**SNC2, Synaptobrevin homolog 2, Saccharomyces cerevisiae [P33328]**

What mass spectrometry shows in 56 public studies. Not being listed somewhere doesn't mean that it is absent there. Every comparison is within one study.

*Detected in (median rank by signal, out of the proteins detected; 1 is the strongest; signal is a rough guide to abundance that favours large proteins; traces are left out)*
colonies — #930 of 2500 (1 study)
cultured cells — #1200 of 3400 (50 studies, middle half 980 to 1700)

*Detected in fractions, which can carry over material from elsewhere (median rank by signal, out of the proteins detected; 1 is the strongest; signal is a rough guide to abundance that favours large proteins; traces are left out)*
cultured cells, 24,000 g pellet — #250 of 3400 (1 study)
cultured cells, 12,000 g pellet — #300 of 3600 (1 study)
cultured cells, carbonate-washed membranes — #420 of 2900 (1 study)
cultured cells, 78,000 g pellet — #560 of 2800 (1 study)
cultured cells, vacuolar membrane — #570 of 2600 (1 study)
cultured cells, 6,000 g pellet — #820 of 4000 (1 study)
cultured cells, 1,000 g pellet — #900 of 3900 (1 study)
cultured cells, mitochondria — #820 of 2800 (1 study)
cultured cells, crude membranes — #1000 of 3500 (1 study)
cultured cells, 3,000 g pellet — #1100 of 3900 (1 study)

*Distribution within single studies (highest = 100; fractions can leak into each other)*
fractions of cultured cells: carbonate-washed membranes 100, ER membranes, Rtn1 immunoisolation 48, crude membranes 41, whole 12
fractions of cultured cells: 100 kDa filter retentate 100, 30 kDa filter retentate 12
fractions of cultured cells: 24,000 g pellet 100, 12,000 g pellet 79, 6,000 g pellet 32, 1,000 g pellet 32, down to cytosol 2

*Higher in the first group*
2 h glycerol at 37°C vs glucose, wild type [Saccharomyces cerevisiae BY4741 cells]: 1.6× (n=4)
ethanol vs glucose as carbon source, wild type [Saccharomyces cerevisiae cells]: 1.9× (n=4)

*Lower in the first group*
replicatively aged vs young cells, both under caloric restriction [whole-cell extracts of Saccharomyces cerevisiae cells sorted by replicative age]: 7.4× (n=3)
37 °C for 60 min vs 25 °C, Hsf1-depleted Msn2/4-deleted cells [Saccharomyces cerevisiae cells]: 1.7× (n=3)
spe1 deletion vs wild type, both under 6 h nitrogen starvation [Saccharomyces cerevisiae BY4741 yeast cells]: 1.6× (n=4)
desiccated and rehydrated soluble fraction vs total lysate [clarified lysate of Saccharomyces cerevisiae BY4742 cells from log-phase culture]: 1.9× (n=3)

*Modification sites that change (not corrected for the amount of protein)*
S58 phosphorylation (P33328): rim15 deletion vs wild type, both treated with rapamycin for 1 h [Saccharomyces cerevisiae cells grown in synthetic dextrose complete medium]: 2.3× lower (n=3)
S69 phosphorylation (P33328): nitrogen starvation vs exponential growth, wild type [Saccharomyces cerevisiae wild-type cells grown in synthetic dextrose complete medium]: 1.6× higher (n=6)